Title: Canis lupus ADH4 (Alcohol dehydrogenase 4 (class II), pi polypeptide)

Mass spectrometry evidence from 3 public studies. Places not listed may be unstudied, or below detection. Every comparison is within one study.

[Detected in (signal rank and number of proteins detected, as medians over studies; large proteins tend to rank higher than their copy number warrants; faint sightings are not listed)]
endothelial colony-forming cells	#1900 of 7200 (1 study)
mammary tumor	#1300 of 2000 (1 study)

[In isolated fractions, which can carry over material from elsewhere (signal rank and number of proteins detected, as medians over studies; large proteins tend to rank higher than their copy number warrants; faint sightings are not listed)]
duodenum, mucus	#100 of 3300 (1 study)
proximal colon, mucus	#190 of 3200 (1 study)
jejunum, mucus	#220 of 3500 (1 study)
ileum, mucus	#210 of 3100 (1 study)
distal colon, mucus	#280 of 3600 (1 study)
cecum, mucus	#410 of 2700 (1 study)